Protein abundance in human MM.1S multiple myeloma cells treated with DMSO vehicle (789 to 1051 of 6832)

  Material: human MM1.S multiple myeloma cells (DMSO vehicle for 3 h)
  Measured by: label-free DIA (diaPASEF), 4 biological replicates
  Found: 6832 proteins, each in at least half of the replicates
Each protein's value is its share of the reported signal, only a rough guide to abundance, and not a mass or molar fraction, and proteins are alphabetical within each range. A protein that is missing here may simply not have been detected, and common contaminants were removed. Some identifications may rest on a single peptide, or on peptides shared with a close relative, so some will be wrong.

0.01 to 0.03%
gene name,accession,protein name
AARS1,P49588,"Alanine--tRNA ligase, cytoplasmic"
ACTR6,Q9GZN1,Actin-related protein 6
ADAR,P55265,Double-stranded RNA-specific adenosine deaminase
ADSS2,P30520,Adenylosuccinate synthetase isozyme 2
AGK,Q53H12,"Acylglycerol kinase, mitochondrial"
AIMP2,Q13155,Aminoacyl tRNA synthase complex-interacting multifunctional protein 2
AK3,Q9UIJ7,"GTP:AMP phosphotransferase AK3, mitochondrial"
ALDH5A1,P51649,"Succinate-semialdehyde dehydrogenase, mitochondrial"
AMPD2,Q01433,AMP deaminase 2
AP1B1,Q10567,AP-1 complex subunit beta-1
APEH,P13798,Acylamino-acid-releasing enzyme
APEX1,P27695,DNA repair nuclease/redox regulator APEX1
ARHGAP45,Q92619,Rho GTPase-activating protein 45
ARHGEF2,Q92974,Rho guanine nucleotide exchange factor 2
ARL3,P36405,ADP-ribosylation factor-like protein 3
ASNS,P08243,Asparagine synthetase [glutamine-hydrolyzing]
ATP5F1D,P30049,"ATP synthase F(1) complex subunit delta, mitochondrial"
ATP5MF,P56134,"ATP synthase F(0) complex subunit f, mitochondrial"
ATP5MK,Q96IX5,"ATP synthase F(0) complex subunit k, mitochondrial"
ATP6V1A,P38606,V-type proton ATPase catalytic subunit A
ATP6V1G1,O75348,V-type proton ATPase subunit G 1
ATXN2L,Q8WWM7,Ataxin-2-like protein
B2M,P61769,Beta-2-microglobulin
BAX,Q07812,Apoptosis regulator BAX
BCLAF1,Q9NYF8,Bcl-2-associated transcription factor 1
BOLA2,Q9H3K6,BolA-like protein 2
BRAT1,Q6PJG6,Integrator complex assembly factor BRAT1
BST2,Q10589,Bone marrow stromal antigen 2
BZW2,Q9Y6E2,eIF5-mimic protein 1
CACNG6,Q9BXT2,Voltage-dependent calcium channel gamma-6 subunit
CAD,P27708,Multifunctional protein CAD
CAPN1,P07384,Calpain-1 catalytic subunit
CCAR2,Q8N163,Cell cycle and apoptosis regulator protein 2
CDK1,P06493,Cyclin-dependent kinase 1
CELF1,Q92879,CUGBP Elav-like family member 1
CELF2,O95319,CUGBP Elav-like family member 2
CHCHD3,Q9NX63,MICOS complex subunit MIC19
CHD4,Q14839,Chromodomain-helicase-DNA-binding protein 4
CLIC2,O15247,Chloride intracellular channel protein 2
CLNS1A,P54105,Methylosome subunit pICln
CLTA,P09496,Clathrin light chain A
COMTD1,Q86VU5,Catechol O-methyltransferase domain-containing protein 1
COPE,O14579,Coatomer subunit epsilon
COPG1,Q9Y678,Coatomer subunit gamma-1
CPOX,P36551,"Oxygen-dependent coproporphyrinogen-III oxidase, mitochondrial"
CPSF6,Q16630,Cleavage and polyadenylation specificity factor subunit 6
CPSF7,Q8N684,Cleavage and polyadenylation specificity factor subunit 7
CSTF3,Q12996,Cleavage stimulation factor subunit 3
CTBP1,Q13363,C-terminal-binding protein 1
CTPS1,P17812,CTP synthase 1
CTSB,P07858,Cathepsin B
CYC1,P08574,"Cytochrome c1, heme protein, mitochondrial"
CZIB,Q9NWV4,CXXC motif containing zinc binding protein
DCPS,Q96C86,m7GpppX diphosphatase
DCTN2,Q13561,Dynactin subunit 2
DCXR,Q7Z4W1,L-xylulose reductase
DDX39B,Q13838,Spliceosome RNA helicase DDX39B
DDX46,Q7L014,Probable ATP-dependent RNA helicase DDX46
DHFR,P00374,Dihydrofolate reductase
DIRAS1,O95057,GTP-binding protein Di-Ras1
DLAT,P10515,"Dihydrolipoyllysine-residue acetyltransferase component of pyruvate dehydrogenase complex, mitochondrial"
DNAJA1,P31689,DnaJ homolog subfamily A member 1
DNAJA3,Q96EY1,"DnaJ homolog subfamily A member 3, mitochondrial"
DNAJC9,Q8WXX5,DnaJ homolog subfamily C member 9
DNM2,P50570,Dynamin-2
DNPEP,Q9ULA0,Aspartyl aminopeptidase
DNPH1,O43598,5-hydroxymethyl-dUMP N-hydrolase
DPM1,O60762,Dolichol-phosphate mannosyltransferase subunit 1
DRG1,Q9Y295,Developmentally-regulated GTP-binding protein 1
DYNC1H1,Q14204,Cytoplasmic dynein 1 heavy chain 1
EBP,Q15125,"3-beta-hydroxysteroid-Delta(8),Delta(7)-isomerase"
ECHS1,P30084,"Enoyl-CoA hydratase, mitochondrial"
EFCAB5,A4FU69,EF-hand calcium-binding domain-containing protein 5
EIF1AX,P47813,"Eukaryotic translation initiation factor 1A, X-chromosomal"
EIF3E,P60228,Eukaryotic translation initiation factor 3 subunit E
EIF3K,Q9UBQ5,Eukaryotic translation initiation factor 3 subunit K
EIF3L,Q9Y262,Eukaryotic translation initiation factor 3 subunit L
EIF3M,Q7L2H7,Eukaryotic translation initiation factor 3 subunit M
EIF5B,O60841,Eukaryotic translation initiation factor 5B
ENOPH1,Q9UHY7,Enolase-phosphatase E1
ENTPD1,P49961,Ectonucleoside triphosphate diphosphohydrolase 1
FAM98B,Q52LJ0,Protein FAM98B
FARSA,Q9Y285,Phenylalanine--tRNA ligase alpha subunit
FEN1,P39748,Flap endonuclease 1
FERMT3,Q86UX7,Fermitin family homolog 3
FHL1,Q13642,Four and a half LIM domains protein 1
FKBP11,Q9NYL4,Peptidyl-prolyl cis-trans isomerase FKBP11
FKBP1A,P62942,Peptidyl-prolyl cis-trans isomerase FKBP1A
FLNA,P21333,Filamin-A
FMNL1,O95466,Formin-like protein 1
FXR1,P51114,RNA-binding protein FXR1
GAMT,Q14353,Guanidinoacetate N-methyltransferase
GGCT,O75223,Gamma-glutamylcyclotransferase
GLS,O94925,"Glutaminase kidney isoform, mitochondrial"
GMPPB,Q9Y5P6,Mannose-1-phosphate guanylyltransferase catalytic subunit beta
GNPDA2,Q8TDQ7,Glucosamine-6-phosphate deaminase 2
GNS,P15586,N-acetylglucosamine-6-sulfatase
GRPEL1,Q9HAV7,"GrpE protein homolog 1, mitochondrial"
GSTK1,Q9Y2Q3,Glutathione S-transferase kappa 1
GTF2I,P78347,General transcription factor II-I
H2AZ1/H2AZ2,P0C0S5,Histone H2A.Z
H2BC20P/H2BC19P,Q6DN03,Putative histone H2B type 2-C
HMGA1,P17096,High mobility group protein HMG-I/HMG-Y
HNRNPH2,P55795,Heterogeneous nuclear ribonucleoprotein H2
HSPA4L,O95757,Heat shock 70 kDa protein 4L
IDE,P14735,Insulin-degrading enzyme
IMPDH1,P20839,Inosine-5'-monophosphate dehydrogenase 1
IPO7,O95373,Importin-7
IVD,P26440,"Isovaleryl-CoA dehydrogenase, mitochondrial"
KARS1,Q15046,Lysine--tRNA ligase
KIAA0930,Q6ICG6,Uncharacterized protein KIAA0930
KIF6,Q6ZMV9,Kinesin-like protein KIF6
KIN,O60870,DNA/RNA-binding protein KIN17
KPNA3,O00505,Importin subunit alpha-4
KPNA6,O60684,Importin subunit alpha-7
LAMP2,P13473,Lysosome-associated membrane glycoprotein 2
LAMTOR1,Q6IAA8,Ragulator complex protein LAMTOR1
LARS1,Q9P2J5,"Leucine--tRNA ligase, cytoplasmic"
LCP2,Q13094,Lymphocyte cytosolic protein 2
LDAH,Q9H6V9,Lipid droplet-associated hydrolase
LRRC20,Q8TCA0,Leucine-rich repeat-containing protein 20
LRRFIP1,Q32MZ4,Leucine-rich repeat flightless-interacting protein 1
LSM3,P62310,U6 snRNA-associated Sm-like protein LSm3
LSM4,Q9Y4Z0,U6 snRNA-associated Sm-like protein LSm4
LSP1,P33241,Lymphocyte-specific protein 1
LSS,P48449,Lanosterol synthase
LUC7L2,Q9Y383,Putative RNA-binding protein Luc7-like 2
LUC7L3,O95232,Luc7-like protein 3
MAP4,P27816,Microtubule-associated protein 4
MARCKS,P29966,Myristoylated alanine-rich C-kinase substrate
MCCC2,Q9HCC0,"Methylcrotonoyl-CoA carboxylase beta chain, mitochondrial"
MESD,Q14696,LRP chaperone MESD
MT-ATP6,P00846,ATP synthase F(0) complex subunit a
MTHFD2,P13995,"Bifunctional methylenetetrahydrofolate dehydrogenase/cyclohydrolase, mitochondrial"
MYG1,Q9HB07,MYG1 exonuclease
MYO1D,O94832,Unconventional myosin-Id
NAA15,Q9BXJ9,"N-alpha-acetyltransferase 15, NatA auxiliary subunit"
NAA50,Q9GZZ1,N-alpha-acetyltransferase 50
NAE1,Q13564,NEDD8-activating enzyme E1 regulatory subunit
NDUFAF2,Q8N183,NADH dehydrogenase [ubiquinone] 1 alpha subcomplex assembly factor 2
NDUFAF3,Q9BU61,NADH dehydrogenase [ubiquinone] 1 alpha subcomplex assembly factor 3
NDUFS1,P28331,"NADH-ubiquinone oxidoreductase 75 kDa subunit, mitochondrial"
NDUFS8,O00217,"NADH dehydrogenase [ubiquinone] iron-sulfur protein 8, mitochondrial"
NPM3,O75607,Nucleoplasmin-3
NT5E,P21589,5'-nucleotidase
NUMA1,Q14980,Nuclear mitotic apparatus protein 1
NUP50,Q9UKX7,Nuclear pore complex protein Nup50
OAT,P04181,"Ornithine aminotransferase, mitochondrial"
OTUB1,Q96FW1,Ubiquitin thioesterase OTUB1
PAFAH1B3,Q15102,Platelet-activating factor acetylhydrolase IB subunit alpha1
PAK1,Q13153,Serine/threonine-protein kinase PAK 1
PAPSS1,O43252,Bifunctional 3'-phosphoadenosine 5'-phosphosulfate synthase 1
PCDHGA12,O60330,Protocadherin gamma-A12
PCNP,Q8WW12,PEST proteolytic signal-containing nuclear protein
PDK1,Q15118,"[Pyruvate dehydrogenase (acetyl-transferring)] kinase isozyme 1, mitochondrial"
PDLIM1,O00151,PDZ and LIM domain protein 1
PFAS,O15067,Phosphoribosylformylglycinamidine synthase
PFDN1,O60925,Prefoldin subunit 1
PFKM,P08237,"ATP-dependent 6-phosphofructokinase, muscle type"
PM20D2,Q8IYS1,Xaa-Arg dipeptidase
PMPCB,O75439,Mitochondrial-processing peptidase subunit beta
PNP,P00491,Purine nucleoside phosphorylase
PPA2,Q9H2U2,"Inorganic pyrophosphatase 2, mitochondrial"
PPID,Q08752,Peptidyl-prolyl cis-trans isomerase D
PPP1CB,P62140,Serine/threonine-protein phosphatase PP1-beta catalytic subunit
PPP1R7,Q15435,Protein phosphatase 1 regulatory subunit 7
PPP2R2A,P63151,Serine/threonine-protein phosphatase 2A 55 kDa regulatory subunit B alpha isoform
PRDM2,Q13029,PR domain zinc finger protein 2
PRPF4,O43172,U4/U6 small nuclear ribonucleoprotein Prp4
PSMA2,P25787,Proteasome subunit alpha type-2
PSMB4,P28070,Proteasome subunit beta type-4
PSMC4,P43686,26S proteasome regulatory subunit 6B
PSMC5,P62195,26S proteasome regulatory subunit 8
PSMD12,O00232,26S proteasome non-ATPase regulatory subunit 12
PSMD13,Q9UNM6,26S proteasome non-ATPase regulatory subunit 13
PSMD6,Q15008,26S proteasome non-ATPase regulatory subunit 6
PSMD8,P48556,26S proteasome non-ATPase regulatory subunit 8
PSME3,P61289,Proteasome activator complex subunit 3
PSPC1,Q8WXF1,Paraspeckle component 1
PTK2B,Q14289,Protein-tyrosine kinase 2-beta
PTPA,Q15257,Serine/threonine-protein phosphatase 2A activator
PYCR2,Q96C36,Pyrroline-5-carboxylate reductase 2
RAB10,P61026,Ras-related protein Rab-10
RAB18,Q9NP72,Ras-related protein Rab-18
RAB21,Q9UL25,Ras-related protein Rab-21
RAB2A,P61019,Ras-related protein Rab-2A
RAB5C,P51148,Ras-related protein Rab-5C
RAE1,P78406,mRNA export factor RAE1
RARS1,P54136,"Arginine--tRNA ligase, cytoplasmic"
RAVER1,Q8IY67,Ribonucleoprotein PTB-binding 1
RBBP7,Q16576,Histone-binding protein RBBP7
RBM3,P98179,RNA-binding protein 3
RECQL,P46063,ATP-dependent DNA helicase Q1
RNPEP,Q9H4A4,Aminopeptidase B
RPA3,P35244,Replication protein A 14 kDa subunit
RPL10A,P62906,Large ribosomal subunit protein uL1
RPL34,P49207,Large ribosomal subunit protein eL34
RPL37A,P61513,Large ribosomal subunit protein eL43
RPL9,P32969,Large ribosomal subunit protein uL6
RPLP1,P05386,Large ribosomal subunit protein P1
RSL1D1,O76021,Ribosomal L1 domain-containing protein 1
RTN4,Q9NQC3,Reticulon-4
SAE1,Q9UBE0,SUMO-activating enzyme subunit 1
SCAMP3,O14828,Secretory carrier-associated membrane protein 3
SCARB2,Q14108,Lysosome membrane protein 2
SCPEP1,Q9HB40,Retinoid-inducible serine carboxypeptidase
SEC11C,Q9BY50,Signal peptidase complex catalytic subunit SEC11C
SEC13,P55735,Protein SEC13 homolog
SEC24C,P53992,Protein transport protein Sec24C
SEPTIN2,Q15019,Septin-2
SF1,Q15637,Splicing factor 1
SKP1,P63208,S-phase kinase-associated protein 1
SLC3A2,P08195,Amino acid transporter heavy chain SLC3A2
SMARCC2,Q8TAQ2,SWI/SNF complex subunit SMARCC2
SNRNP40,Q96DI7,U5 small nuclear ribonucleoprotein 40 kDa protein
SNRNP70,P08621,U1 small nuclear ribonucleoprotein 70 kDa
SNRPA1,P09661,U2 small nuclear ribonucleoprotein A'
SNX5,Q9Y5X3,Sorting nexin-5
SRI,P30626,Sorcin
SRSF9,Q13242,Serine/arginine-rich splicing factor 9
STRAP,Q9Y3F4,Serine-threonine kinase receptor-associated protein
SYPL1,Q16563,Synaptophysin-like protein 1
TAPT1,Q6NXT6,Transmembrane anterior posterior transformation protein 1 homolog
TARDBP,Q13148,TAR DNA-binding protein 43
TARS3,A2RTX5,"Threonine--tRNA ligase 2, cytoplasmic"
TBCB,Q99426,Tubulin-folding cofactor B
TBL1XR1,Q9BZK7,F-box-like/WD repeat-containing protein TBL1XR1
TCOF1,Q13428,Treacle protein
TECR,Q9NZ01,Very-long-chain enoyl-CoA reductase
TFAM,Q00059,"Transcription factor A, mitochondrial"
THOP1,P52888,Thimet oligopeptidase
THRAP3,Q9Y2W1,Thyroid hormone receptor-associated protein 3
TIAL1,Q01085,Nucleolysin TIAR
TIMM44,O43615,Mitochondrial import inner membrane translocase subunit TIM44
TM9SF2,Q99805,Transmembrane 9 superfamily member 2
TMED10,P49755,Transmembrane emp24 domain-containing protein 10
TMED9,Q9BVK6,Transmembrane emp24 domain-containing protein 9
TMEM33,P57088,Transmembrane protein 33
TNS3,Q68CZ2,Tensin-3
TOR1AIP1,Q5JTV8,Torsin-1A-interacting protein 1
TPP1,O14773,Tripeptidyl-peptidase 1
TPR,P12270,Nucleoprotein TPR
TRIM25,Q14258,E3 ubiquitin/ISG15 ligase TRIM25
TRMT112,Q9UI30,Multifunctional methyltransferase subunit TRM112-like protein
TSFM,P43897,"Elongation factor Ts, mitochondrial"
TSTD1,Q8NFU3,Thiosulfate:glutathione sulfurtransferase
TTLL12,Q14166,Tubulin--tyrosine ligase-like protein 12
TUBA1C,Q9BQE3,Tubulin alpha-1C chain
TXNRD1,Q16881,"Thioredoxin reductase 1, cytoplasmic"
UBAP2L,Q14157,Ubiquitin-associated protein 2-like
UBE2K,P61086,Ubiquitin-conjugating enzyme E2 K
UBE2V2,Q15819,Ubiquitin-conjugating enzyme E2 variant 2
UFC1,Q9Y3C8,Ubiquitin-fold modifier-conjugating enzyme 1
UFM1,P61960,Ubiquitin-fold modifier 1
UGGT1,Q9NYU2,UDP-glucose:glycoprotein glucosyltransferase 1
UMPS,P11172,Uridine 5'-monophosphate synthase
UPF1,Q92900,Regulator of nonsense transcripts 1
VAV1,P15498,Proto-oncogene vav
VPS35,Q96QK1,Vacuolar protein sorting-associated protein 35
VPS4B,O75351,Vacuolar protein sorting-associated protein 4B
WAS,P42768,Actin nucleation-promoting factor WAS
ZFR,Q96KR1,Zinc finger RNA-binding protein
ZNRD2,O60232,Protein ZNRD2